**Rattus norvegicus Slc25a13 (Electrogenic aspartate/glutamate antiporter SLC25A13, mitochondrial)**

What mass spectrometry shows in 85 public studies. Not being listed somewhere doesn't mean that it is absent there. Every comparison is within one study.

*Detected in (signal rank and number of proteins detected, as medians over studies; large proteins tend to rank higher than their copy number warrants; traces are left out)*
liver [#130 of 3500 (10 studies, middle half 100 to 180)]
left ventricle [#180 of 5400 (1 study)]
kidney tubules [#200 of 5900 (1 study)]
R28 cells [#180 of 4200 (1 study)]
right ventricle [#220 of 5300 (1 study)]
primary hepatocytes [#150 of 2200 (1 study)]
glomerulus [#280 of 6200 (1 study)]
right atrium [#270 of 5700 (1 study)]
left atrium [#270 of 5600 (1 study)]
heart left ventricle [#210 of 3300 (5 studies, 170 to 460)]
heart [#270 of 4000 (11 studies, middle half 230 to 430)]
cardiomyocyte-neuron co-culture [#220 of 2500 (1 study)]
liver microtissues [#140 of 880 (1 study)]
kidney [#410 of 6200 (4 studies, 230 to 760)]
NR8383 cells [#500 of 6000 (1 study)]
atrial cardiomyocytes [#430 of 4400 (1 study)]
cardiomyocytes [#540 of 4000 (3 studies, 180 to 1100)]
prostate [#650 of 3900 (1 study)]
brain [#710 of 3900 (3 studies, 680 to 4500)]
RCS cells [#670 of 3400 (1 study)]
primitive heart tube [#1100 of 7100 (1 study)]
medial amygdala [#910 of 4500 (1 study)]
skeletal muscle [#820 of 3400 (1 study)]
submandibular gland [#1000 of 4700 (1 study)]
trigeminal ganglion [#1000 of 4800 (1 study)]
heart primordium [#1300 of 7200 (1 study)]
INS-1E cells [#1200 of 6300 (2 studies, 900 to 1500)]
cochlea [#700 of 2000 (1 study)]
INS-1 832/13 cells [#980 of 3200 (1 study)]
cultured neuronal cells [#1400 of 6300 (1 study)]
Sertoli cells [#1300 of 4400 (1 study)]
cardiac fibroblasts [#1100 of 2800 (1 study)]
biotube graft [#870 of 1600 (1 study)]
blood [#860 of 1400 (1 study)]
lateral septum [#1500 of 3800 (1 study)]
INS-1 cells [#1700 of 5000 (1 study)]
spinal cord [#1900 of 6200 (3 studies, 1500 to 4000)]
hippocampus [#1700 of 4000 (7 studies, 770 to 5300)]
PC12 cells [#1600 of 3600 (1 study)]
lung [#2500 of 7600 (2 studies, 1700 to 3300)]
neurointermediate lobe of pituitary [#2500 of 7400 (2 studies, 1700 to 3400)]
astrocytes [#1900 of 3700 (1 study)]
ovary [#1700 of 2400 (1 study)]
frontal cortex [#2900 of 6700 (1 study)]
bone marrow mesenchymal stromal cells [#3100 of 7300 (1 study)]
spermatocytes [#2700 of 4300 (1 study)]
testis [#3300 of 5600 (1 study)]

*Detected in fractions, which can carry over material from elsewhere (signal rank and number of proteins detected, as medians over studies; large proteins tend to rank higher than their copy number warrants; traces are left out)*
heart, mitochondria [#56 of 790 (1 study)]
right ventricle, mitochondria [#130 of 2500 (1 study)]
kidney, mitochondria [#77 of 810 (1 study)]
liver, microsomes [#240 of 5400 (1 study)]
INS-1E cells, nucleus [#340 of 9300 (1 study)]
INS-1E cells, membranes [#460 of 9300 (1 study)]
striatum, membranes [#470 of 2400 (1 study)]
L6 myoblasts, membranes [#840 of 6200 (1 study)]
cardiomyocytes, membranes and myofilaments [#430 of 1500 (1 study)]

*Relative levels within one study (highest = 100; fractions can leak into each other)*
left ventricle 100, right ventricle 73, right atrium 43, left atrium 39
kidney 100, skeletal muscle 66, testis 10, lung 10
angiotumoroids 100, microvascular fragment spheroids 44, tumor cell spheroids 42
fractions of INS-1E cells: nucleus 100, membranes 50, whole 21, cytoplasm 1

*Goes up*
angiotumoroids of primary rat breast tumor cells co-cultured with adipose-derived microvascular fragments in low-attachment culture vs spheroids of primary rat breast tumor cells grown in low-attachment culture; angiotumoroid (tumor cells plus microvascular fragments) vs tumor cell spheroid: 2.4× (n=4)
angiotumoroids of primary rat breast tumor cells co-cultured with adipose-derived microvascular fragments in low-attachment culture vs spheroids of rat adipose-derived microvascular fragments grown in low-attachment culture; angiotumoroid (tumor cells plus microvascular fragments) vs microvascular fragment spheroid: 2.2× (n=4)
hippocampus of young (1.5-month-old) male rats; NHE6 knockout vs wild type: 1.3× (n=7)
hippocampus of 8.5-month-old male rats; NHE6 knockout vs wild type: 1.3× (n=7)

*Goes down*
neonatal rat ventricular myocytes in culture; Tbx18 transduction vs GFP transduction: 1.6× (n=5)

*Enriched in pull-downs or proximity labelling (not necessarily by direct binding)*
anti-HA pull-downs from rat INS-1E cells; Tent5a wild-type pull-down vs uninduced control pull-down: quantified only in Tent5a WT (n=4)
anti-HA pull-downs from rat INS-1E cells; catalytically inactive Tent5a M1 pull-down vs uninduced control pull-down: quantified only in Tent5a M1 (n=4)

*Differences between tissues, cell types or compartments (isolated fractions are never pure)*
Rattus norvegicus; cardiac fibroblasts vs cardiomyocytes: 3× lower (n=3)
femoral bone tissue of rats; defect callus with scaffold vs contralateral bone, diabetic rats, 21 days: 1.3× lower (n=4)
Rattus norvegicus INS-1E cells; cytoplasm vs total lysate: 52× lower (n=3)
Rattus norvegicus INS-1E cells; membrane fraction vs total lysate: 1.7× higher (n=3)
Rattus norvegicus INS-1E cells; nucleus vs total lysate: 4.4× higher (n=3)
Rattus norvegicus; kidney vs liver: 1.8× lower (n=3)
Rattus norvegicus; tubules vs glomeruli, after ex vivo perifusion: 1.9× higher (n=3)
heart tissue of rats; left atrium vs left ventricle: 2.5× lower (n=3)
Rattus norvegicus; lung vs kidney: 11× lower (n=4)
heart tissue of rats; right atrium vs right ventricle: 1.7× lower (n=3)
Rattus norvegicus; testis vs kidney: 9.3× lower (n=4)
Rattus norvegicus; testis vs liver: 7.6× lower (n=3)